# Protein abundance in untreated human THP-1 monocytic leukemia cells (1 to 252 of 7058)

THP-1 is a human acute monocytic leukemia line that grows in suspension and is widely used as a model of monocytes. Here the cells were grown in RPMI with fetal bovine serum and left unstimulated, as the control for interferon alpha treatment.

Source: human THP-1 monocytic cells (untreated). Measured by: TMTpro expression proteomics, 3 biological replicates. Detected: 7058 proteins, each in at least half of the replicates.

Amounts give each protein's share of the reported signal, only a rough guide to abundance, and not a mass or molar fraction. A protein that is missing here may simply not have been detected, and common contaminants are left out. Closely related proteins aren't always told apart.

| rank | gene | accession | protein name | share (ppm) |
| --- | --- | --- | --- | --- |
| 1 | CAP1 | Q01518 | Adenylyl cyclase-associated protein 1 | 23000 |
| 2 | H2BC12 | O60814 | Histone H2B type 1-K | 14000 |
| 3 | HSP90AB1 | P08238 | Heat shock protein HSP 90-beta | 12000 |
| 4 | HSPA8 | P11142 | Heat shock cognate 71 kDa protein | 12000 |
| 5 | EEF1A1 | P68104 | Elongation factor 1-alpha 1 | 11000 |
| 6 | NCL | P19338 | Nucleolin | 10000 |
| 7 | HSPD1 | P10809 | 60 kDa heat shock protein, mitochondrial | 8300 |
| 8 | H2AC20 | Q16777 | Histone H2A type 2-C | 7500 |
| 9 | PPIA | P62937 | Peptidyl-prolyl cis-trans isomerase A | 7300 |
| 10 | H1-5 | P16401 | Histone H1.5 | 7300 |
| 11 | PFN1 | P07737 | Profilin-1 | 7100 |
| 12 | MYH9 | P35579 | Myosin-9 | 6800 |
| 13 | ALDOA | P04075 | Fructose-bisphosphate aldolase A | 6700 |
| 14 | PGK1 | P00558 | Phosphoglycerate kinase 1 | 6600 |
| 15 | ENO1 | P06733 | Alpha-enolase | 6300 |
| 16 | NPM1 | P06748 | Nucleophosmin | 6100 |
| 17 | GAPDH | P04406 | Glyceraldehyde-3-phosphate dehydrogenase | 5800 |
| 18 | H4C1 | P62805 | Histone H4 | 5600 |
| 19 | EEF2 | P13639 | Elongation factor 2 | 5500 |
| 20 | P4HB | P07237 | Protein disulfide-isomerase | 5300 |
| 21 | HSPA5 | P11021 | Endoplasmic reticulum chaperone BiP | 5100 |
| 22 | HSP90AA1 | P07900 | Heat shock protein HSP 90-alpha | 5000 |
| 23 | CFL1 | P23528 | Cofilin-1 | 5000 |
| 24 | HNRNPU | Q00839 | Heterogeneous nuclear ribonucleoprotein U | 4800 |
| 25 | CALR | P27797 | Calreticulin | 4700 |
| 26 | H1-3 | P16402 | Histone H1.3 | 4500 |
| 27 | TUBB4B | P68371 | Tubulin beta-4B chain | 4400 |
| 28 | PDIA3 | P30101 | Protein disulfide-isomerase A3 | 4300 |
| 29 | HSPA9 | P38646 | Stress-70 protein, mitochondrial | 4300 |
| 30 | HSP90B1 | P14625 | Endoplasmin | 3900 |
| 31 | MSN | P26038 | Moesin | 3800 |
| 32 | TLN1 | Q9Y490 | Talin-1 | 3600 |
| 33 | CA2 | P00918 | Carbonic anhydrase 2 | 3500 |
| 34 | ATP5F1B | P06576 | ATP synthase F(1) complex subunit beta, mitochondrial | 3400 |
| 35 | HNRNPC | P07910 | Heterogeneous nuclear ribonucleoproteins C1/C2 | 3200 |
| 36 | HMGB1 | P09429 | High mobility group protein B1 | 3100 |
| 37 | CCT8 | P50990 | T-complex protein 1 subunit theta | 3000 |
| 38 | RPL4 | P36578 | Large ribosomal subunit protein uL4 | 3000 |
| 39 | TUBA1A | Q71U36 | Tubulin alpha-1A chain | 3000 |
| 40 | MDH2 | P40926 | Malate dehydrogenase, mitochondrial | 3000 |
| 41 | LCP1 | P13796 | Plastin-2 | 2800 |
| 42 | HNRNPK | P61978 | Heterogeneous nuclear ribonucleoprotein K | 2700 |
| 43 | HNRNPD | Q14103 | Heterogeneous nuclear ribonucleoprotein D0 | 2700 |
| 44 | SYNCRIP | O60506 | Heterogeneous nuclear ribonucleoprotein Q | 2600 |
| 45 | LDHB | P07195 | L-lactate dehydrogenase B chain | 2600 |
| 46 | AHNAK | Q09666 | Neuroblast differentiation-associated protein AHNAK | 2600 |
| 47 | FASN | P49327 | Fatty acid synthase | 2600 |
| 48 | HSPE1 | P61604 | 10 kDa heat shock protein, mitochondrial | 2600 |
| 49 | CCT2 | P78371 | T-complex protein 1 subunit beta | 2500 |
| 50 | PARP1 | P09874 | Poly [ADP-ribose] polymerase 1 | 2500 |
| 51 | EPRS1 | P07814 | Bifunctional glutamate/proline--tRNA ligase | 2500 |
| 52 | TALDO1 | P37837 | Transaldolase | 2500 |
| 53 | STIP1 | P31948 | Stress-induced-phosphoprotein 1 | 2400 |
| 54 | CCT6A | P40227 | T-complex protein 1 subunit zeta | 2400 |
| 55 | PKM | P14618 | Pyruvate kinase PKM | 2400 |
| 56 | HNRNPA2B1 | P22626 | Heterogeneous nuclear ribonucleoproteins A2/B1 | 2400 |
| 57 | ATP5F1A | P25705 | ATP synthase F(1) complex subunit alpha, mitochondrial | 2300 |
| 58 | TPI1 | P60174 | Triosephosphate isomerase | 2300 |
| 59 | GSN | P06396 | Gelsolin | 2300 |
| 60 | LDHA | P00338 | L-lactate dehydrogenase A chain | 2300 |
| 61 | RPS2 | P15880 | Small ribosomal subunit protein uS5 | 2300 |
| 62 | RPS3A | P61247 | Small ribosomal subunit protein eS1 | 2300 |
| 63 | LRPPRC | P42704 | Leucine-rich PPR motif-containing protein, mitochondrial | 2300 |
| 64 | ACTN4 | O43707 | Alpha-actinin-4 | 2300 |
| 65 | TKT | P29401 | Transketolase | 2300 |
| 66 | WDR1 | O75083 | WD repeat-containing protein 1 | 2300 |
| 67 | LMNB1 | P20700 | Lamin-B1 | 2200 |
| 68 | CCT7 | Q99832 | T-complex protein 1 subunit eta | 2200 |
| 69 | VIM | P08670 | Vimentin | 2200 |
| 70 | RPL21 | P46778 | Large ribosomal subunit protein eL21 | 2200 |
| 71 | XRCC6 | P12956 | X-ray repair cross-complementing protein 6 | 2100 |
| 72 | CCT5 | P48643 | T-complex protein 1 subunit epsilon | 2100 |
| 73 | YWHAE | P62258 | 14-3-3 protein epsilon | 2000 |
| 74 | RPL8 | P62917 | Large ribosomal subunit protein uL2 | 2000 |
| 75 | CCT3 | P49368 | T-complex protein 1 subunit gamma | 2000 |
| 76 | ACTG1 | P63261 | Actin, cytoplasmic 2 | 2000 |
| 77 | PLEC | Q15149 | Plectin | 2000 |
| 78 | PRDX1 | Q06830 | Peroxiredoxin-1 | 2000 |
| 79 | PRKDC | P78527 | DNA-dependent protein kinase catalytic subunit | 2000 |
| 80 | PGAM1 | P18669 | Phosphoglycerate mutase 1 | 1900 |
| 81 | TCP1 | P17987 | T-complex protein 1 subunit alpha | 1900 |
| 82 | CLIC1 | O00299 | Chloride intracellular channel protein 1 | 1900 |
| 83 | HADHA | P40939 | Trifunctional enzyme subunit alpha, mitochondrial | 1900 |
| 84 | VCP | P55072 | Transitional endoplasmic reticulum ATPase | 1900 |
| 85 | MDH1 | P40925 | Malate dehydrogenase, cytoplasmic | 1900 |
| 86 | SLC25A5 | P05141 | ADP/ATP translocase 2 | 1900 |
| 87 | RPS4X | P62701 | Small ribosomal subunit protein eS4, X isoform | 1900 |
| 88 | CAT | P04040 | Catalase | 1800 |
| 89 | HSPA4 | P34932 | Heat shock 70 kDa protein 4 | 1800 |
| 90 | H3C1 | P68431 | Histone H3.1 | 1800 |
| 91 | RPL6 | Q02878 | Large ribosomal subunit protein eL6 | 1800 |
| 92 | RPS23 | P62266 | Small ribosomal subunit protein uS12 | 1800 |
| 93 | XRCC5 | P13010 | X-ray repair cross-complementing protein 5 | 1800 |
| 94 | RPL14 | P50914 | Large ribosomal subunit protein eL14 | 1800 |
| 95 | VDAC1 | P21796 | Non-selective voltage-gated ion channel VDAC1 | 1800 |
| 96 | RPS27A | P62979 | Ubiquitin-ribosomal protein eS31 fusion protein | 1800 |
| 97 | CCT4 | P50991 | T-complex protein 1 subunit delta | 1800 |
| 98 | YWHAZ | P63104 | 14-3-3 protein zeta/delta | 1700 |
| 99 | HSPB1 | P04792 | Heat shock protein beta-1 | 1700 |
| 100 | ACTA1 | P68133 | Actin, alpha skeletal muscle | 1700 |
| 101 | HMGB2 | P26583 | High mobility group protein B2 | 1700 |
| 102 | RPN1 | P04843 | Dolichyl-diphosphooligosaccharide--protein glycosyltransferase subunit 1 | 1700 |
| 103 | RPS11 | P62280 | Small ribosomal subunit protein uS17 | 1600 |
| 104 | RPS7 | P62081 | Small ribosomal subunit protein eS7 | 1600 |
| 105 | MKI67 | P46013 | Proliferation marker protein Ki-67 | 1600 |
| 106 | RPL13 | P26373 | Large ribosomal subunit protein eL13 | 1600 |
| 107 | GSTP1 | P09211 | Glutathione S-transferase P | 1600 |
| 108 | RPL3 | P39023 | Large ribosomal subunit protein uL3 | 1600 |
| 109 | RPS19 | P39019 | Small ribosomal subunit protein eS19 | 1600 |
| 110 | RPS12 | P25398 | Small ribosomal subunit protein eS12 | 1600 |
| 111 | IQGAP1 | P46940 | Ras GTPase-activating-like protein IQGAP1 | 1600 |
| 112 | HNRNPM | P52272 | Heterogeneous nuclear ribonucleoprotein M | 1600 |
| 113 | SRP14 | P37108 | Signal recognition particle 14 kDa protein | 1500 |
| 114 | PAICS | P22234 | Bifunctional phosphoribosylaminoimidazole carboxylase/phosphoribosylaminoimidazole succinocarboxamide synthetase | 1500 |
| 115 | MTHFD1 | P11586 | C-1-tetrahydrofolate synthase, cytoplasmic | 1500 |
| 116 | HNRNPDL | O14979 | Heterogeneous nuclear ribonucleoprotein D-like | 1500 |
| 117 | HNRNPL | P14866 | Heterogeneous nuclear ribonucleoprotein L | 1500 |
| 118 | ATIC | P31939 | Bifunctional purine biosynthesis protein ATIC | 1500 |
| 119 | FUBP1 | Q96AE4 | Far upstream element-binding protein 1 | 1500 |
| 120 | UBA1 | P22314 | Ubiquitin-like modifier-activating enzyme 1 | 1500 |
| 121 | PA2G4 | Q9UQ80 | Proliferation-associated protein 2G4 | 1500 |
| 122 | CORO1A | P31146 | Coronin-1A | 1500 |
| 123 | ERP29 | P30040 | Endoplasmic reticulum resident protein 29 | 1400 |
| 124 | FABP5 | Q01469 | Fatty acid-binding protein 5 | 1400 |
| 125 | PCBP1 | Q15365 | Poly(rC)-binding protein 1 | 1400 |
| 126 | SSB | P05455 | Lupus La protein | 1400 |
| 127 | SUB1 | P53999 | Activated RNA polymerase II transcriptional coactivator p15 | 1400 |
| 128 | RPL24 | P83731 | Large ribosomal subunit protein eL24 | 1400 |
| 129 | NASP | P49321 | Nuclear autoantigenic sperm protein | 1400 |
| 130 | RPL7A | P62424 | Large ribosomal subunit protein eL8 | 1400 |
| 131 | EIF4A1 | P60842 | Eukaryotic initiation factor 4A-I | 1400 |
| 132 | GPI | P06744 | Glucose-6-phosphate isomerase | 1400 |
| 133 | HNRNPA3 | P51991 | Heterogeneous nuclear ribonucleoprotein A3 | 1400 |
| 134 | VCL | P18206 | Vinculin | 1400 |
| 135 | ACLY | P53396 | ATP-citrate synthase | 1400 |
| 136 | TRIM28 | Q13263 | Transcription intermediary factor 1-beta | 1300 |
| 137 | RPL19 | P84098 | Large ribosomal subunit protein eL19 | 1300 |
| 138 | TUFM | P49411 | Elongation factor Tu, mitochondrial | 1300 |
| 139 | RPS6 | P62753 | Small ribosomal subunit protein eS6 | 1300 |
| 140 | RPL26 | P61254 | Large ribosomal subunit protein uL24 | 1300 |
| 141 | H1-4 | P10412 | Histone H1.4 | 1300 |
| 142 | RPL23A | P62750 | Large ribosomal subunit protein uL23 | 1300 |
| 143 | PRDX2 | P32119 | Peroxiredoxin-2 | 1300 |
| 144 | EEF1G | P26641 | Elongation factor 1-gamma | 1300 |
| 145 | PSMA6 | P60900 | Proteasome subunit alpha type-6 | 1300 |
| 146 | NOLC1 | Q14978 | Nucleolar and coiled-body phosphoprotein 1 | 1300 |
| 147 | CLTC | Q00610 | Clathrin heavy chain 1 | 1300 |
| 148 | RPS17 | P08708 | Small ribosomal subunit protein eS17 | 1300 |
| 149 | ANXA5 | P08758 | Annexin A5 | 1200 |
| 150 | GDI2 | P50395 | Rab GDP dissociation inhibitor beta | 1200 |
| 151 | PABPC1 | P11940 | Polyadenylate-binding protein 1 | 1200 |
| 152 | KHSRP | Q92945 | Far upstream element-binding protein 2 | 1200 |
| 153 | PTBP1 | P26599 | Polypyrimidine tract-binding protein 1 | 1200 |
| 154 | LMNA | P02545 | Prelamin-A/C | 1200 |
| 155 | CTPS1 | P17812 | CTP synthase 1 | 1200 |
| 156 | CAPG | P40121 | Macrophage-capping protein | 1200 |
| 157 | RPL5 | P46777 | Large ribosomal subunit protein uL18 | 1200 |
| 158 | RAB1B | Q9H0U4 | Ras-related protein Rab-1B | 1200 |
| 159 | LAP3 | P28838 | Cytosol aminopeptidase | 1200 |
| 160 | DDX5 | P17844 | Probable ATP-dependent RNA helicase DDX5 | 1200 |
| 161 | RPS25 | P62851 | Small ribosomal subunit protein eS25 | 1200 |
| 162 | H2BC21 | Q16778 | Histone H2B type 2-E | 1200 |
| 163 | IDH2 | P48735 | Isocitrate dehydrogenase [NADP], mitochondrial | 1200 |
| 164 | RPS8 | P62241 | Small ribosomal subunit protein eS8 | 1200 |
| 165 | EZR | P15311 | Ezrin | 1200 |
| 166 | IMMT | Q16891 | MICOS complex subunit MIC60 | 1200 |
| 167 | NNT | Q13423 | NAD(P) transhydrogenase, mitochondrial | 1200 |
| 168 | RAN | P62826 | GTP-binding nuclear protein Ran | 1200 |
| 169 | TXN | P10599 | Thioredoxin | 1200 |
| 170 | PCNA | P12004 | Proliferating cell nuclear antigen | 1200 |
| 171 | NME2 | P22392 | Nucleoside diphosphate kinase B | 1200 |
| 172 | ACAT1 | P24752 | Acetyl-CoA acetyltransferase, mitochondrial | 1200 |
| 173 | PRPF19 | Q9UMS4 | Pre-mRNA-processing factor 19 | 1200 |
| 174 | HNRNPA1 | P09651 | Heterogeneous nuclear ribonucleoprotein A1 | 1200 |
| 175 | VDAC2 | P45880 | Non-selective voltage-gated ion channel VDAC2 | 1200 |
| 176 | DYNC1H1 | Q14204 | Cytoplasmic dynein 1 heavy chain 1 | 1200 |
| 177 | MCM4 | P33991 | DNA replication licensing factor MCM4 | 1200 |
| 178 | AARS1 | P49588 | Alanine--tRNA ligase, cytoplasmic | 1200 |
| 179 | RACK1 | P63244 | Small ribosomal subunit protein RACK1 | 1200 |
| 180 | RRBP1 | Q9P2E9 | Ribosome-binding protein 1 | 1200 |
| 181 | ARHGDIB | P52566 | Rho GDP-dissociation inhibitor 2 | 1100 |
| 182 | ACTN1 | P12814 | Alpha-actinin-1 | 1100 |
| 183 | PEBP1 | P30086 | Phosphatidylethanolamine-binding protein 1 | 1100 |
| 184 | HNRNPAB | Q99729 | Heterogeneous nuclear ribonucleoprotein A/B | 1100 |
| 185 | PPIB | P23284 | Peptidyl-prolyl cis-trans isomerase B | 1100 |
| 186 | AHCY | P23526 | Adenosylhomocysteinase | 1100 |
| 187 | ACTR3 | P61158 | Actin-related protein 3 | 1100 |
| 188 | HSPH1 | Q92598 | Heat shock protein 105 kDa | 1100 |
| 189 | RPL10 | P27635 | Large ribosomal subunit protein uL16 | 1100 |
| 190 | ANXA1 | P04083 | Annexin A1 | 1100 |
| 191 | PDIA4 | P13667 | Protein disulfide-isomerase A4 | 1100 |
| 192 | YWHAB | P31946 | 14-3-3 protein beta/alpha | 1000 |
| 193 | BTF3 | P20290 | Transcription factor BTF3 | 1000 |
| 194 | PSME2 | Q9UL46 | Proteasome activator complex subunit 2 | 1000 |
| 195 | RPS20 | P60866 | Small ribosomal subunit protein uS10 | 1000 |
| 196 | DLD | P09622 | Dihydrolipoyl dehydrogenase, mitochondrial | 1000 |
| 197 | ACTR2 | P61160 | Actin-related protein 2 | 1000 |
| 198 | HCLS1 | P14317 | Hematopoietic lineage cell-specific protein | 1000 |
| 199 | ATP1A1 | P05023 | Sodium/potassium-transporting ATPase subunit alpha-1 | 1000 |
| 200 | RHOA | P61586 | Transforming protein RhoA | 1000 |
| 201 | ANXA4 | P09525 | Annexin A4 | 1000 |
| 202 | FEN1 | P39748 | Flap endonuclease 1 | 1000 |
| 203 | MCM6 | Q14566 | DNA replication licensing factor MCM6 | 1000 |
| 204 | RBMX | P38159 | RNA-binding motif protein, X chromosome | 1000 |
| 205 | PSMA7 | O14818 | Proteasome subunit alpha type-7 | 1000 |
| 206 | RPL23 | P62829 | Large ribosomal subunit protein uL14 | 1000 |
| 207 | ZMPSTE24 | O75844 | CAAX prenyl protease 1 homolog | 1000 |
| 208 | SOD1 | P00441 | Superoxide dismutase [Cu-Zn] | 990 |
| 209 | KARS1 | Q15046 | Lysine--tRNA ligase | 990 |
| 210 | TPR | P12270 | Nucleoprotein TPR | 990 |
| 211 | KPNB1 | Q14974 | Importin subunit beta-1 | 980 |
| 212 | TPT1 | P13693 | Translationally-controlled tumor protein | 980 |
| 213 | MCM3 | P25205 | DNA replication licensing factor MCM3 | 970 |
| 214 | AK2 | P54819 | Adenylate kinase 2, mitochondrial | 970 |
| 215 | RPL10A | P62906 | Large ribosomal subunit protein uL1 | 970 |
| 216 | RPL27A | P46776 | Large ribosomal subunit protein uL15 | 960 |
| 217 | SFPQ | P23246 | Splicing factor, proline- and glutamine-rich | 960 |
| 218 | GMPS | P49915 | GMP synthase [glutamine-hydrolyzing] | 960 |
| 219 | LRRC59 | Q96AG4 | Leucine-rich repeat-containing protein 59 | 950 |
| 220 | PSMC3 | P17980 | 26S proteasome regulatory subunit 6A | 950 |
| 221 | PTGES3 | Q15185 | Prostaglandin E synthase 3 | 950 |
| 222 | NONO | Q15233 | Non-POU domain-containing octamer-binding protein | 940 |
| 223 | EIF4G1 | Q04637 | Eukaryotic translation initiation factor 4 gamma 1 | 930 |
| 224 | RPL28 | P46779 | Large ribosomal subunit protein eL28 | 920 |
| 225 | ILF3 | Q12906 | Interleukin enhancer-binding factor 3 | 920 |
| 226 | RPSA | P08865 | Small ribosomal subunit protein uS2 | 910 |
| 227 | LGALS1 | P09382 | Galectin-1 | 910 |
| 228 | CNN2 | Q99439 | Calponin-2 | 910 |
| 229 | YWHAG | P61981 | 14-3-3 protein gamma | 900 |
| 230 | ANXA2 | P07355 | Annexin A2 | 900 |
| 231 | FSCN1 | Q16658 | Fascin | 900 |
| 232 | CANX | P27824 | Calnexin | 900 |
| 233 | ANP32A | P39687 | Acidic leucine-rich nuclear phosphoprotein 32 family member A | 900 |
| 234 | RPL9 | P32969 | Large ribosomal subunit protein uL6 | 890 |
| 235 | EIF5A | P63241 | Eukaryotic translation initiation factor 5A-1 | 890 |
| 236 | RANBP2 | P49792 | E3 SUMO-protein ligase RanBP2 | 890 |
| 237 | RPS14 | P62263 | Small ribosomal subunit protein uS11 | 880 |
| 238 | RNH1 | P13489 | Ribonuclease inhibitor | 880 |
| 239 | SMC4 | Q9NTJ3 | Structural maintenance of chromosomes protein 4 | 880 |
| 240 | ECHS1 | P30084 | Enoyl-CoA hydratase, mitochondrial | 870 |
| 241 | RALY | Q9UKM9 | RNA-binding protein Raly | 870 |
| 242 | EEF1B2 | P24534 | Elongation factor 1-beta | 870 |
| 243 | PSME1 | Q06323 | Proteasome activator complex subunit 1 | 870 |
| 244 | PABPC4 | Q13310 | Polyadenylate-binding protein 4 | 860 |
| 245 | PPT1 | P50897 | Palmitoyl-protein thioesterase 1 | 860 |
| 246 | ARHGDIA | P52565 | Rho GDP-dissociation inhibitor 1 | 860 |
| 247 | MIF | P14174 | Macrophage migration inhibitory factor | 860 |
| 248 | RPL17 | P18621 | Large ribosomal subunit protein uL22 | 850 |
| 249 | DDB1 | Q16531 | DNA damage-binding protein 1 | 850 |
| 250 | PRDX3 | P30048 | Thioredoxin-dependent peroxide reductase, mitochondrial | 850 |
| 251 | DDX21 | Q9NR30 | Nucleolar RNA helicase 2 | 850 |
| 252 | MCM2 | P49736 | DNA replication licensing factor MCM2 | 850 |

Alongside housekeeping chaperones and glycolytic enzymes, the top of the list carries many histones and RNA-binding hnRNPs, in keeping with small cells that have a large nucleus. Actin regulators such as CAP1, profilin-1 and cofilin-1 are prominent, as is the leukocyte-specific plastin-2 (LCP1), as expected for a hematopoietic cell.